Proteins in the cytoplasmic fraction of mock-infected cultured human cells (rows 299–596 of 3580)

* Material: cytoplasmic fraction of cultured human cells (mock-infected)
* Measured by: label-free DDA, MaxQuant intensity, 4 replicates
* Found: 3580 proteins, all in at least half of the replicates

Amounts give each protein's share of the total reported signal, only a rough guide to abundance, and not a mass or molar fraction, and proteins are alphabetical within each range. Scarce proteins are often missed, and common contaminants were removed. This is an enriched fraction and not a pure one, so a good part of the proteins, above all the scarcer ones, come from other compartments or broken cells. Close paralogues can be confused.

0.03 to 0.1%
ABCE1: usual location: cytoplasm and mitochondrion; ABCF1: usual location: cytoplasm and nucleus; ACAT1: usual location: mitochondrion; ACO2: usual location: mitochondrion; ACOT7: usual location: cytoplasm and cytosol; ACSL3: usual location: mitochondrion and peroxisome; ACTN1: usual location: cytoplasm and cytoskeleton; ACTR1A: usual location: cytoplasm and cytoskeleton; ADSL; ADSS2: usual location: cytoplasm and mitochondrion; AIMP1: usual location: nucleus and cytoplasm; AK2: usual location: mitochondrion; AKAP12: usual location: cytoplasm and cell cortex; AKR1B1: usual location: cytoplasm; ALDH18A1: usual location: mitochondrion.
ALYREF: usual location: nucleus and cytoplasm; ANP32A: usual location: nucleus and cytoplasm; ANP32B: usual location: nucleus and cytoplasm; ANXA5; AP1B1: usual location: Golgi and cytoplasmic vesicle; APEX1: usual location: nucleus and nucleolus; APRT: usual location: cytoplasm; ASNS; ATP1B3: usual location: apical cell membrane and basolateral cell membrane; ATP5F1C: usual location: mitochondrion; ATP5PB: usual location: mitochondrion; ATP5PD: usual location: mitochondrion; ATP5PO: usual location: mitochondrion; ATXN2L: usual location: membrane and cytoplasm; BAG6: usual location: cytoplasm and cytosol.
BOLA2: usual location: cytoplasm and nucleus; BSG: usual location: melanosome and cell membrane; BUB3: usual location: nucleus and chromosome; CAPRIN1: usual location: cytoplasm and cytoplasmic ribonucleoprotein granule; CAPZB: usual location: cytoplasm and cytoskeleton; CCAR2: usual location: nucleus and cytoplasm; CD2AP: usual location: cytoplasm and cytoskeleton; CDC37: usual location: cytoplasm; CDV3: usual location: cytoplasm; CHD4: usual location: nucleus and cytoplasm; CHORDC1; CKAP4: usual location: endoplasmic reticulum and cell membrane; CKAP5: usual location: cytoplasm and cytoskeleton; CKMT1A: usual location: mitochondrion; CLIC1: usual location: nucleus and cytoplasm.
COPB1: usual location: cytoplasm and Golgi; COPB2: usual location: cytoplasm and cytosol; COTL1: usual location: cytoplasm and cytoskeleton; COX4I1: usual location: mitochondrion; CSDE1: usual location: cytoplasm and stress granule; CTTN: usual location: cytoplasm and cytoskeleton; CYB5B: usual location: mitochondrion; CYB5R3: usual location: endoplasmic reticulum and mitochondrion; DCTN1: usual location: cytoplasm and cytoskeleton; DCTN2: usual location: cytoplasm and cytoskeleton; DDOST: usual location: endoplasmic reticulum; DDT/DDTL: usual location: cytoplasm; DDX1: usual location: nucleus and cytoplasm; DDX6: usual location: cytoplasm and p-body; DHX15: usual location: nucleus and nucleolus.
DHX9: usual location: nucleus and nucleoplasm; DIAPH1: usual location: cell membrane and cell projection; DLD: usual location: mitochondrion and nucleus; DNM1L: usual location: cytoplasm and cytosol; DPYSL2: usual location: cytoplasm and cytosol; DPYSL3: usual location: cytoplasm and cell projection; DUT: usual location: nucleus and mitochondrion; ECHS1: usual location: mitochondrion; EFTUD2: usual location: nucleus; EIF2S1: usual location: cytoplasm and stress granule; EIF2S3/EIF2S3B: usual location: cytoplasm and cytosol; EIF3D: usual location: cytoplasm; EIF3E: usual location: cytoplasm and nucleus; EIF3F: usual location: cytoplasm; EIF3G: usual location: cytoplasm and nucleus.
EIF3M: usual location: cytoplasm; EIF4A3: usual location: nucleus and cytoplasm; EIF4H: usual location: cytoplasm and perinuclear region; EIF5B: usual location: cytoplasm; ENAH: usual location: cytoplasm and cytoskeleton; ENSA: usual location: cytoplasm; EPB41L2: usual location: cytoplasm and cytoskeleton; ESD: usual location: cytoplasm and cytoplasmic vesicle; ETF1: usual location: cytoplasm; ETFA: usual location: mitochondrion; ETFB: usual location: mitochondrion; EWSR1: usual location: nucleus and cytoplasm; EZR: usual location: apical cell membrane and cell projection; FARSA: usual location: cytoplasm; FARSB: usual location: cytoplasm.
FDPS: usual location: cytoplasm; FEN1: usual location: nucleus and nucleolus; FKBP1A: usual location: cytoplasm and cytosol; FKBP3: usual location: nucleus; FSCN1: usual location: cytoplasm and cytosol; GARS1: usual location: cytoplasm and cell projection; GATD3: usual location: mitochondrion; GLRX3: usual location: cytoplasm and cytosol; GMPS: usual location: cytoplasm and cytosol; GOT1: usual location: cytoplasm; GSPT1; HACD3: usual location: endoplasmic reticulum; HARS1: usual location: cytoplasm; HCFC1: usual location: cytoplasm and nucleus; HDLBP: usual location: cytoplasm and nucleus.
HK1: usual location: mitochondrion and cytoplasm; HLA-A: usual location: cell membrane and endoplasmic reticulum; HMGA1: usual location: nucleus and chromosome; HMGCS1: usual location: cytoplasm; HNRNPC: usual location: nucleus; HNRNPD: usual location: nucleus and cytoplasm; HNRNPF: usual location: nucleus and nucleoplasm; HYOU1: usual location: endoplasmic reticulum; IDH3B: usual location: mitochondrion; ILF3: usual location: nucleus and nucleolus; IMMT: usual location: mitochondrion; IPO7: usual location: cytoplasm and nucleus; IRS4: usual location: cell membrane; JPT1: usual location: nucleus and cytoplasm; KARS1: usual location: cytoplasm and cytosol.
KHDRBS1: usual location: nucleus and cytoplasm; KIFBP: usual location: cytoplasm and cytoskeleton; LAP3: usual location: cytoplasm; LARP1: usual location: cytoplasm and cytoplasmic granule; LBR: usual location: nucleus and endoplasmic reticulum; LCP1: usual location: cytoplasm and cytoskeleton; LONP1: usual location: mitochondrion; LUC7L2/FMC1: usual location: nucleus and nucleoplasm; MAP1B: usual location: cytoplasm and cytoskeleton; MAP4: usual location: cytoplasm and cytoskeleton; MAT2A; MCM2: usual location: nucleus and chromosome; MCM7: usual location: nucleus and chromosome; MSH2: usual location: nucleus and chromosome; MSH6: usual location: nucleus and chromosome.
MYL12A/MYL12B/MYL9; MYL6; NAA10: usual location: cytoplasm and nucleus; NAA15: usual location: cytoplasm and nucleus; NAMPT: usual location: nucleus and cytoplasm; NARS1: usual location: cytoplasm; NSFL1C: usual location: nucleus and Golgi; NUP155: usual location: nucleus and nuclear pore complex; OLA1: usual location: cytoplasm and nucleus; PABPC4: usual location: cytoplasm; PCBP1: usual location: nucleus and cytoplasm; PCMT1: usual location: cytoplasm and cytosol; PDCD6IP: usual location: cytoplasm and cytosol; PDHB: usual location: mitochondrion; PDLIM1: usual location: cytoplasm and cytoskeleton.
PFAS: usual location: cytoplasm; PGRMC1: usual location: microsome membrane and smooth endoplasmic reticulum membrane; PITPNB: usual location: Golgi and endoplasmic reticulum; PNP: usual location: cytoplasm; PPP2R2A; PRDX4: usual location: cytoplasm and endoplasmic reticulum; PRMT5: usual location: cytoplasm and nucleus; PRPS1; PRRC2C: usual location: cytoplasm and stress granule; PSAT1; PSMA2: usual location: cytoplasm and nucleus; PSMA3: usual location: cytoplasm and nucleus; PSMA6: usual location: cytoplasm and nucleus; PSMB1: usual location: cytoplasm and nucleus; PSMB4: usual location: cytoplasm and nucleus.
PSMB5: usual location: cytoplasm and nucleus; PSMC1: usual location: cytoplasm and nucleus; PSMC2: usual location: cytoplasm; PSMC3: usual location: cytoplasm and nucleus; PSMC4: usual location: cytoplasm and nucleus; PSMC6: usual location: cytoplasm and nucleus; PSMD1; PSMD12; PSMD13; PSMD3; PSMD6; PSMD7; PSME3: usual location: nucleus and cytoplasm; PTBP1: usual location: nucleus; PUF60: usual location: nucleus.
RAB11B: usual location: recycling endosome membrane and cytoplasmic vesicle; RAB1B/RAB1C: usual location: cytoplasm and membrane; RAB5C: usual location: cell membrane and early endosome membrane; RAD23B: usual location: nucleus and cytoplasm; RANGAP1: usual location: cytoplasm and nucleus; RBM8A: usual location: nucleus and cytoplasm; RCN1: usual location: endoplasmic reticulum; RPA1: usual location: nucleus and pml body; RPL12: usual location: cytoplasm; RPL13A: usual location: cytoplasm; RPL14: usual location: cytoplasm; RPL18A: usual location: cytoplasm; RPL19: usual location: cytoplasm; RPL26: usual location: cytoplasm; RPL27A: usual location: cytoplasm.
RPL28: usual location: cytoplasm; RPL29: usual location: cytoplasm; RPL32: usual location: cytoplasm; RPL35: usual location: cytoplasm; RPL38: usual location: cytoplasm; RPL9: usual location: cytoplasm; RPN2: usual location: endoplasmic reticulum; RPS12: usual location: cytoplasm and nucleus; RPS15: usual location: cytoplasm; RPS17: usual location: cytoplasm and nucleus; RPS21: usual location: cytoplasm and cytosol; RPS23: usual location: cytoplasm and cytosol; RPS24: usual location: cytoplasm and nucleus; RPS25: usual location: cytoplasm; RPS26/RPS26P11: usual location: cytoplasm and cytosol.
RPS27: usual location: cytoplasm and nucleus; RPS28: usual location: cytoplasm and cytosol; RPS5: usual location: cytoplasm and nucleus; RPS7: usual location: cytoplasm and cytoskeleton; RRM1: usual location: cytoplasm; RTCB: usual location: nucleus and cytoplasm; SAE1: usual location: nucleus; SARS1: usual location: cytoplasm and nucleus; SDHA: usual location: mitochondrion; SDHB: usual location: mitochondrion; SEPTIN2: usual location: cytoplasm and cytoskeleton; SF1: usual location: nucleus; SF3A1: usual location: nucleus; SF3B1: usual location: nucleus; SF3B2: usual location: nucleus.
SF3B3: usual location: nucleus; SFPQ: usual location: nucleus and cytoplasm; SFXN1: usual location: mitochondrion; SLC25A13: usual location: mitochondrion; SMC1A: usual location: nucleus and chromosome; SMC2: usual location: nucleus and cytoplasm; SMC3: usual location: nucleus and chromosome; SMC4: usual location: nucleus and cytoplasm; SNRNP200: usual location: nucleus; SPAG9: usual location: cytoplasm and perinuclear region; SPTBN1: usual location: cytoplasm and cytoskeleton; SRM; SRP72: usual location: cytoplasm and endoplasmic reticulum; SRRM2: usual location: nucleus; SSBP1: usual location: mitochondrion.
SUMO2: usual location: nucleus and pml body; SUPT5H: usual location: nucleus; TBCB: usual location: cytoplasm and cytoskeleton; TCOF1: usual location: nucleus and nucleolus; TFRC: usual location: cell membrane and melanosome; TIMM50: usual location: mitochondrion and nucleus; TNPO1: usual location: cytoplasm and nucleus; TPM4: usual location: cytoplasm and cytoskeleton; TPR: usual location: nucleus and nuclear pore complex; TPT1: usual location: cytoplasm; TTLL12: usual location: cytoplasm and midbody; TUBB2A: usual location: cytoplasm and cytoskeleton; TUBB6: usual location: cytoplasm and cytoskeleton; TXNDC5: usual location: endoplasmic reticulum; UBAP2L: usual location: nucleus and chromosome.
UBE2V2; UPF1: usual location: cytoplasm and p-body; UQCRC2: usual location: mitochondrion; USP14: usual location: cytoplasm and cell membrane; USP5: usual location: cytoplasm and stress granule; VDAC3: usual location: mitochondrion and membrane; VPS35: usual location: cytoplasm and membrane; WARS1: usual location: cytoplasm; WDR1: usual location: cytoplasm and cytoskeleton; YWHAG: usual location: cytoplasm and cytosol; YWHAQ: usual location: cytoplasm.

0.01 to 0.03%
ACTR3: usual location: cytoplasm and cytoskeleton; ARCN1: usual location: cytoplasm and Golgi; ATP6V1A: usual location: cytoplasm and cytosol; BLMH: usual location: cytoplasm and cytoplasmic granule; CNN3; DNAJC7: usual location: cytoplasm and nucleus; EFHD1: usual location: mitochondrion; EIF2S2: usual location: cytoplasm and cytosol; EIF4B; G6PD: usual location: cytoplasm and cytosol.
GSTP1: usual location: cytoplasm and mitochondrion; HDAC2: usual location: nucleus and cytoplasm; HUWE1: usual location: cytoplasm and nucleus; IDH3A: usual location: mitochondrion; LMAN1: usual location: endoplasmic reticulum and Golgi; LRRC47; NCAPD2: usual location: nucleus and cytoplasm; OTUB1: usual location: cytoplasm; PDAP1; PFKM: usual location: cytoplasm.
PPM1G: usual location: cytoplasm and membrane; RAB6A: usual location: Golgi and cytoplasmic vesicle; RCN2: usual location: endoplasmic reticulum; SF3A3: usual location: nucleus; SPTAN1: usual location: cytoplasm and cytoskeleton; STOML2: usual location: cell membrane and mitochondrion; TUBA1C: usual location: cytoplasm and cytoskeleton; TYMS: usual location: nucleus and cytoplasm; U2AF2: usual location: nucleus; UBE2L3: usual location: nucleus and cytoplasm.
UQCRC1: usual location: mitochondrion; XPO5: usual location: nucleus and cytoplasm.